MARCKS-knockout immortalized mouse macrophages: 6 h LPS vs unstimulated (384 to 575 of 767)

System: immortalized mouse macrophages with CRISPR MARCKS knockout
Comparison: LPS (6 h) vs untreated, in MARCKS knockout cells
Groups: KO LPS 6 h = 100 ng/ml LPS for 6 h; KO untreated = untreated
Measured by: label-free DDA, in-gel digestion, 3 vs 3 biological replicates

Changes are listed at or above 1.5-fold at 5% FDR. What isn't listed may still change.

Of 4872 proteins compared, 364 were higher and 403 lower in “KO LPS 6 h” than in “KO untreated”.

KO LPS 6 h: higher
Proteasome maturation protein (Pomp) [Q9CQT5]: 2×, 3/3 agree; U4/U6.U5 small nuclear ribonucleoprotein 27 kDa protein (Snrnp27) [Q8K194]: 2×, 3/3 agree; 2'-5'-oligoadenylate synthase-like protein 1 (Oasl1) [Q8VI94]: 1.9×, 3/3 agree; Serum response factor-binding protein 1 (Srfbp1) [Q9CZ91]: 1.9×, 3/3 agree; Epidermal growth factor receptor substrate 15-like 1 (Eps15l1) [Q60902]: 1.9×, 3/3 agree; Ankyrin repeat and LEM domain-containing protein 2 (Ankle2) [Q6P1H6]: 1.9×, 3/3 agree; Small ribosomal subunit protein mS37 (Chchd1) [Q9CQA6]: 1.9×, 3/3 agree; Protein PRRC2A (Prrc2a) [Q7TSC1]: 1.9×, 3/3 agree; Neuroguidin (Ngdn) [Q9DB96]: 1.9×, 3/3 agree; RWD domain-containing protein 1 (Rwdd1) [Q9CQK7]: 1.9×, 3/3 agree; CCR4-NOT transcription complex subunit 2 (Cnot2) [Q8C5L3]: 1.9×, 3/3 agree; Large ribosomal subunit protein uL11m (Mrpl11) [Q9CQF0]: 1.9×, 3/3 agree; Ubiquitin carboxyl-terminal hydrolase 15 (Usp15) [Q8R5H1]: 1.9×, 3/3 agree; N-terminal Xaa-Pro-Lys N-methyltransferase 1 (Ntmt1) [Q8R2U4]: 1.9×, 3/3 agree; Calcineurin B homologous protein 1 (Chp1) [P61022]: 1.9×, 3/3 agree.
BH3-interacting domain death agonist (Bid) [P70444]: 1.9×, 3/3 agree; CDK-activating kinase assembly factor MAT1 (Mnat1) [P51949]: 1.9×, 3/3 agree; Small ribosomal subunit protein eS24 (Rps24) [P62849]: 1.9×, 3/3 agree; Borealin (Cdca8) [Q8BHX3]: 1.9×, 3/3 agree; Wings apart-like protein homolog (Wapl) [Q65Z40]: 1.9×, 3/3 agree; Large ribosomal subunit protein uL23m (Mrpl23) [O35972]: 1.9×, 3/3 agree; Outer mitochondrial transmembrane helix translocase (Atad1) [Q9D5T0]: 1.9×, 3/3 agree; NADH dehydrogenase [ubiquinone] 1 alpha subcomplex subunit 7 (Ndufa7) [Q9Z1P6]: 1.9×, 3/3 agree; Programmed cell death protein 2 (Pdcd2) [P46718]: 1.8×, 3/3 agree; LIM domain-containing protein 2 (Limd2) [Q8BGB5]: 1.8×, 3/3 agree; Dual specificity mitogen-activated protein kinase kinase 7 (Map2k7) [Q8CE90]: 1.8×, 3/3 agree; Nucleosome assembly protein 1-like 1 (Nap1l1) [P28656]: 1.8×, 3/3 agree; Exocyst complex component 3 (Exoc3) [Q6KAR6]: 1.8×, 3/3 agree; MAP kinase-interacting serine/threonine-protein kinase 1 (Mknk1) [O08605]: 1.8×, 3/3 agree; Translation machinery-associated protein 16 (Tma16) [Q9CR02]: 1.8×, 3/3 agree.
Serine/arginine repetitive matrix protein 1 (Srrm1) [Q52KI8]: 1.8×, 3/3 agree; G-rich sequence factor 1 (Grsf1) [Q8C5Q4]: 1.8×, 3/3 agree; Pre-mRNA-splicing factor CWC22 homolog (Cwc22) [Q8C5N3]: 1.8×, 3/3 agree; Large ribosomal subunit protein eL19 (Rpl19) [P84099]: 1.8×, 3/3 agree; Deoxycytidine kinase (Dck) [P43346]: 1.8×, 3/3 agree; Density-regulated protein (Denr) [Q9CQJ6]: 1.8×, 3/3 agree; Paired immunoglobulin-like type 2 receptor alpha (Pilra) [Q2YFS3]: 1.8×, 3/3 agree; Cytochrome c oxidase subunit 7A2-like, mitochondrial (Cox7a2l) [Q61387]: 1.8×, 3/3 agree; U2 small nuclear ribonucleoprotein A' (Snrpa1) [P57784]: 1.8×, 3/3 agree; U6 snRNA-associated Sm-like protein LSm5 (Lsm5) [P62322]: 1.8×, 3/3 agree; Serine/threonine-protein phosphatase 2A 56 kDa regulatory subunit gamma isoform (Ppp2r5c) [Q60996]: 1.8×, 3/3 agree; Chromosome-associated kinesin KIF4 (Kif4) [P33174]: 1.8×, 3/3 agree; Ribosomal protein S6 kinase alpha-4 (Rps6ka4) [Q9Z2B9]: 1.8×, 3/3 agree; RING-type E3 ubiquitin-protein ligase PPIL2 (Ppil2) [Q9D787]: 1.8×, 3/3 agree; Large ribosomal subunit protein eL13 (Rpl13) [P47963]: 1.8×, 3/3 agree.
Lymphocyte cytosolic protein 2 (Lcp2) [Q60787]: 1.8×, 3/3 agree; Nucleolar protein 16 (Nop16) [Q9CPT5]: 1.8×, 3/3 agree; Replication factor C subunit 3 (Rfc3) [Q8R323]: 1.8×, 3/3 agree; Coiled-coil domain-containing protein 86 (Ccdc86) [Q9JJ89]: 1.8×, 3/3 agree; Prefoldin subunit 2 (Pfdn2) [O70591]: 1.8×, 3/3 agree; NADH dehydrogenase [ubiquinone] 1 beta subcomplex subunit 6 (Ndufb6) [Q3UIU2]: 1.8×, 3/3 agree; Multifunctional methyltransferase subunit TRM112-like protein (Trmt112) [Q9DCG9]: 1.8×, 3/3 agree; pre-mRNA 3' end processing protein WDR33 (Wdr33) [Q8K4P0]: 1.8×, 3/3 agree; 60S ribosomal export protein NMD3 (Nmd3) [Q99L48]: 1.8×, 3/3 agree; ATP-dependent RNA helicase DHX30 (Dhx30) [Q99PU8]: 1.7×, 3/3 agree; Protein transport protein Sec61 subunit beta (Sec61b) [Q9CQS8]: 1.7×, 3/3 agree; Adenylate kinase isoenzyme 6 (Ak6) [Q8VCP8]: 1.7×, 3/3 agree; BTB/POZ domain-containing protein KCTD12 (Kctd12) [Q6WVG3]: 1.7×, 3/3 agree; Large ribosomal subunit protein eL18 (Rpl18) [P35980]: 1.7×, 3/3 agree; Large ribosomal subunit protein eL31 (Rpl31) [P62900]: 1.7×, 3/3 agree.
Anaphase-promoting complex subunit 2 (Anapc2) [Q8BZQ7]: 1.7×, 3/3 agree; Acyl-CoA 6-desaturase (Fads2) [Q9Z0R9]: 1.7×, 3/3 agree; NACHT, LRR and PYD domains-containing protein 3 (Nlrp3) [Q8R4B8]: 1.7×, 3/3 agree; Large ribosomal subunit protein bL12m (Mrpl12) [Q9DB15]: 1.7×, 3/3 agree; Tax1-binding protein 1 homolog (Tax1bp1) [Q3UKC1]: 1.7×, 3/3 agree; U6 snRNA-associated Sm-like protein LSm7 (Lsm7) [Q9CQQ8]: 1.7×, 3/3 agree; Replication protein A 32 kDa subunit (Rpa2) [Q62193]: 1.7×, 3/3 agree; Small ribosomal subunit protein uS15 (Rps13) [P62301]: 1.7×, 3/3 agree; Cyclin-dependent kinase 7 (Cdk7) [Q03147]: 1.7×, 3/3 agree; Small ribosomal subunit protein bS6m (Mrps6) [P58064]: 1.7×, 3/3 agree; Deoxyhypusine hydroxylase (Dohh) [Q99LN9]: 1.7×, 3/3 agree; Mitotic spindle assembly checkpoint protein MAD2A (Mad2l1) [Q9Z1B5]: 1.7×, 3/3 agree; Beta-2-microglobulin (B2m) [P01887]: 1.7×, 3/3 agree; Probable rRNA-processing protein EBP2 (Ebna1bp2) [Q9D903]: 1.7×, 3/3 agree; E3 ubiquitin-protein ligase DTX3L (Dtx3l) [Q3UIR3]: 1.7×, 3/3 agree.
Coiled-coil domain-containing protein 12 (Ccdc12) [Q8R344]: 1.7×, 3/3 agree; Acyl-CoA-binding protein (Dbi) [P31786]: 1.7×, 3/3 agree; Large ribosomal subunit protein uL16 (Rpl10) [Q6ZWV3]: 1.7×, 3/3 agree; RRP12-like protein (Rrp12) [Q6P5B0]: 1.7×, 3/3 agree; Serine/threonine-protein kinase ATR (Atr) [Q9JKK8]: 1.7×, 3/3 agree; Chromobox protein homolog 1 (Cbx1) [P83917]: 1.7×, 3/3 agree; Nucleoporin p58/p45 (Nup58) [Q8R332]: 1.7×, 3/3 agree; Large ribosomal subunit protein uL1 (Rpl10a) [P53026]: 1.7×, 3/3 agree; Small ribosomal subunit protein eS28 (Rps28) [P62858]: 1.7×, 3/3 agree; Large ribosomal subunit protein mL40 (Mrpl40) [Q9Z2Q5]: 1.7×, 3/3 agree; Ubiquinone biosynthesis monooxygenase COQ6, mitochondrial (Coq6) [Q8R1S0]: 1.7×, 3/3 agree; RNA polymerase II-associated factor 1 homolog (Paf1) [Q8K2T8]: 1.7×, 3/3 agree; T-cell-specific surface glycoprotein CD28 (Cd28) [P31041]: 1.7×, 3/3 agree; High mobility group protein B2 (Hmgb2) [P30681]: 1.7×, 3/3 agree; Protein CDV3 (Cdv3) [Q4VAA2]: 1.7×, 3/3 agree.
FERM domain-containing protein 8 (Frmd8) [Q3UFK8]: 1.7×, 3/3 agree; E3 ubiquitin-protein ligase ARIH1 (Arih1) [Q9Z1K5]: 1.7×, 3/3 agree; Enhancer of rudimentary homolog (Erh) [P84089]: 1.6×, 3/3 agree; Mortality factor 4-like protein 2 (Morf4l2) [Q9R0Q4]: 1.6×, 3/3 agree; Ubiquitin-conjugating enzyme E2 S (Ube2s) [Q921J4]: 1.6×, 3/3 agree; Low molecular weight phosphotyrosine protein phosphatase (Acp1) [Q9D358]: 1.6×, 3/3 agree.

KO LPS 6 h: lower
Transcriptional regulator ATRX (Atrx) [Q61687]: 2×, 3/3 agree; 3-hydroxyacyl-CoA dehydrogenase type-2 (Hsd17b10) [O08756]: 2×, 3/3 agree; Phosphoacetylglucosamine mutase (Pgm3) [Q9CYR6]: 2×, 3/3 agree; DENN domain-containing protein 4C (Dennd4c) [A6H8H2]: 2×, 3/3 agree; WD repeat-containing protein 74 (Wdr74) [Q8VCG3]: 2×, 3/3 agree; N-lysine methyltransferase SETD6 (Setd6) [Q9CWY3]: 2×, 3/3 agree; UPF0598 protein C8orf82 homolog (Q8VE95): 2×, 3/3 agree; Hydroxysteroid dehydrogenase-like protein 2 (Hsdl2) [Q2TPA8]: 2×, 3/3 agree; Ubiquitin-like modifier-activating enzyme ATG7 (Atg7) [Q9D906]: 2×, 3/3 agree; Mitochondrial potassium channel (Ccdc51) [Q3URS9]: 2×, 3/3 agree; Kinesin light chain 2 (Klc2) [O88448]: 1.9×, 3/3 agree; Integrin alpha-V (Itgav) [P43406]: 1.9×, 3/3 agree; Ras-related protein Rab-32 (Rab32) [Q9CZE3]: 1.9×, 3/3 agree; Heterogeneous nuclear ribonucleoprotein H2 (Hnrnph2) [P70333]: 1.9×, 3/3 agree.
Nucleotide exchange factor SIL1 (Sil1) [Q9EPK6]: 1.9×, 3/3 agree; Protein kinase C delta type (Prkcd) [P28867]: 1.9×, 3/3 agree; Procollagen galactosyltransferase 1 (Colgalt1) [Q8K297]: 1.9×, 3/3 agree; Tripeptidyl-peptidase 1 (Tpp1) [O89023]: 1.9×, 3/3 agree; Caspase recruitment domain-containing protein 9 (Card9) [A2AIV8]: 1.9×, 3/3 agree; RNA polymerase II subunit A C-terminal domain phosphatase (Ctdp1) [Q7TSG2]: 1.9×, 3/3 agree; Calpain-2 catalytic subunit (Capn2) [O08529]: 1.9×, 3/3 agree; Spermatogenesis-defective protein 39 homolog (Vipas39) [Q8BGQ1]: 1.9×, 3/3 agree; Prolow-density lipoprotein receptor-related protein 1 (Lrp1) [Q91ZX7]: 1.9×, 3/3 agree; Broad substrate specificity ATP-binding cassette transporter ABCG2 (Abcg2) [Q7TMS5]: 1.9×, 3/3 agree; Transmembrane emp24 domain-containing protein 5 (Tmed5) [Q9CXE7]: 1.9×, 3/3 agree; Coronin-1B (Coro1b) [Q9WUM3]: 1.9×, 3/3 agree; Protein wntless homolog (Wls) [Q6DID7]: 1.9×, 3/3 agree; Phosphoglucomutase-1 (Pgm1) [Q9D0F9]: 1.9×, 3/3 agree.
Prenylcysteine oxidase 1 (Pcyox1) [Q9CQF9]: 1.9×, 3/3 agree; Ras-related GTP-binding protein C (Rragc) [Q99K70]: 1.9×, 3/3 agree; Protein sel-1 homolog 1 (Sel1l) [Q9Z2G6]: 1.9×, 3/3 agree; Glutathione S-transferase Mu 1 (Gstm1) [P10649]: 1.9×, 3/3 agree; FAD-linked sulfhydryl oxidase ALR (Gfer) [P56213]: 1.9×, 3/3 agree; Medium-chain acyl-CoA ligase ACSF2, mitochondrial (Acsf2) [Q8VCW8]: 1.9×, 3/3 agree; NPC intracellular cholesterol transporter 1 (Npc1) [O35604]: 1.9×, 3/3 agree; Aldose reductase-related protein 2 (Akr1b8) [P45377]: 1.9×, 3/3 agree; AP-3 complex subunit mu-1 (Ap3m1) [Q9JKC8]: 1.9×, 3/3 agree; Filamin-A (Flna) [Q8BTM8]: 1.9×, 3/3 agree; Anoctamin-6 (Ano6) [Q6P9J9]: 1.9×, 3/3 agree; Rho guanine nucleotide exchange factor 10-like protein (Arhgef10l) [A2AWP8]: 1.9×, 3/3 agree; Heparan-alpha-glucosaminide N-acetyltransferase (Hgsnat) [Q3UDW8]: 1.9×, 3/3 agree; Ester hydrolase C11orf54 homolog (Q91V76): 1.9×, 3/3 agree.
ATP-dependent 6-phosphofructokinase, platelet type (Pfkp) [Q9WUA3]: 1.9×, 3/3 agree; Ferroptosis suppressor protein 1 (Aifm2) [Q8BUE4]: 1.9×, 3/3 agree; Retinoid-inducible serine carboxypeptidase (Scpep1) [Q920A5]: 1.9×, 3/3 agree; Transmembrane protein 205 (Tmem205) [Q91XE8]: 1.8×, 3/3 agree; Exopolyphosphatase PRUNE1 (Prune1) [Q8BIW1]: 1.8×, 3/3 agree; Integrin alpha-M (Itgam) [P05555]: 1.8×, 3/3 agree; HCLS1-binding protein 3 (Hs1bp3) [Q3TC93]: 1.8×, 3/3 agree; DNA-directed RNA polymerase I subunit RPA43 (Polr1f) [Q78WZ7]: 1.8×, 3/3 agree; Integrin beta-2 (Itgb2) [P11835]: 1.8×, 3/3 agree; Phosphatidylinositol 4-kinase type 2-alpha (Pi4k2a) [Q2TBE6]: 1.8×, 3/3 agree; Calcium/calmodulin-dependent protein kinase type 1D (Camk1d) [Q8BW96]: 1.8×, 3/3 agree; Choline-phosphate cytidylyltransferase A (Pcyt1a) [P49586]: 1.8×, 3/3 agree; Syntaxin-4 (Stx4) [P70452]: 1.8×, 3/3 agree; Oxysterol-binding protein-related protein 11 (Osbpl11) [Q8CI95]: 1.8×, 3/3 agree.
Ribonuclease inhibitor (Rnh1) [Q91VI7]: 1.8×, 3/3 agree; Myomegalin (Pde4dip) [Q80YT7]: 1.8×, 3/3 agree; Neutral cholesterol ester hydrolase 1 (Nceh1) [Q8BLF1]: 1.8×, 3/3 agree; Tyrosine-protein phosphatase non-receptor type 12 (Ptpn12) [P35831]: 1.8×, 3/3 agree; Ubiquitin carboxyl-terminal hydrolase MINDY-1 (Mindy1) [Q76LS9]: 1.8×, 3/3 agree; Aldehyde dehydrogenase, mitochondrial (Aldh2) [P47738]: 1.8×, 3/3 agree; Succinate dehydrogenase [ubiquinone] cytochrome b small subunit, mitochondrial (Sdhd) [Q9CXV1]: 1.8×, 3/3 agree; Tumor protein D54 (Tpd52l2) [Q9CYZ2]: 1.8×, 3/3 agree; Lysophospholipid acyltransferase 5 (Lpcat3) [Q91V01]: 1.8×, 3/3 agree; Multidrug resistance-associated protein 1 (Abcc1) [O35379]: 1.8×, 3/3 agree; ERO1-like protein alpha (Ero1a) [Q8R180]: 1.8×, 3/3 agree; Ganglioside GM2 activator (Gm2a) [Q60648]: 1.8×, 3/3 agree; Trans-1,2-dihydrobenzene-1,2-diol dehydrogenase (Dhdh) [Q9DBB8]: 1.8×, 3/3 agree; DNA-directed RNA polymerase III subunit RPC6 (Polr3f) [Q921X6]: 1.8×, 3/3 agree.
Calpain small subunit 1 (Capns1) [O88456]: 1.8×, 3/3 agree; Elongator complex protein 2 (Elp2) [Q91WG4]: 1.8×, 3/3 agree; Dedicator of cytokinesis protein 2 (Dock2) [Q8C3J5]: 1.8×, 3/3 agree; NADH dehydrogenase [ubiquinone] 1 beta subcomplex subunit 11, mitochondrial (Ndufb11) [O09111]: 1.7×, 3/3 agree; Legumain (Lgmn) [O89017]: 1.7×, 3/3 agree; Erlin-2 (Erlin2) [Q8BFZ9]: 1.7×, 3/3 agree; Arginine-hydroxylase NDUFAF5, mitochondrial (Ndufaf5) [A2APY7]: 1.7×, 3/3 agree; Signal peptide peptidase (Hm13) [Q9D8V0]: 1.7×, 3/3 agree; Polyhomeotic-like protein 2 (Phc2) [Q9QWH1]: 1.7×, 3/3 agree; Major vault protein (Mvp) [Q9EQK5]: 1.7×, 3/3 agree; H/ACA ribonucleoprotein complex subunit DKC1 (Dkc1) [Q9ESX5]: 1.7×, 3/3 agree; Very-long-chain (3R)-3-hydroxyacyl-CoA dehydratase 3 (Hacd3) [Q8K2C9]: 1.7×, 3/3 agree; tRNA (guanine(6)-N(2))-methyltransferase THUMP3 (Thumpd3) [P97770]: 1.7×, 3/3 agree; RNA-binding protein 25 (Rbm25) [B2RY56]: 1.7×, 3/3 agree.
Ras-related protein Rab-14 (Rab14) [Q91V41]: 1.7×, 3/3 agree; Alpha-actinin-1 (Actn1) [Q7TPR4]: 1.7×, 3/3 agree; Vam6/Vps39-like protein (Vps39) [Q8R5L3]: 1.7×, 3/3 agree; Heterogeneous nuclear ribonucleoprotein U-like protein 2 (Hnrnpul2) [Q00PI9]: 1.7×, 3/3 agree; 3-mercaptopyruvate sulfurtransferase (Mpst) [Q99J99]: 1.7×, 3/3 agree; Serine hydrolase BPHL (Bphl) [Q8R164]: 1.7×, 3/3 agree; Dolichyl-phosphate beta-glucosyltransferase (Alg5) [Q9DB25]: 1.7×, 3/3 agree; Cathepsin B (Ctsb) [P10605]: 1.7×, 3/3 agree; Clathrin heavy chain 1 (Cltc) [Q68FD5]: 1.7×, 3/3 agree; Osteoclast-stimulating factor 1 (Ostf1) [Q62422]: 1.7×, 3/3 agree; AFG1-like ATPase (Afg1l) [Q3V384]: 1.7×, 3/3 agree; Reticulon-4 (Rtn4) [Q99P72]: 1.7×, 3/3 agree.